MGAL_10B091160, Golgi apparatus protein 1, Mytilus galloprovincialis

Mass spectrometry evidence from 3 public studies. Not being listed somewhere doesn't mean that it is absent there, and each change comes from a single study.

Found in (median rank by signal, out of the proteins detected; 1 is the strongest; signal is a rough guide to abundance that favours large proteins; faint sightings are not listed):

  oocytes [#72 of 2700 (1 study)]
  gill [#89 of 3600 (1 study)]
  hemocytes [#200 of 1100 (1 study)]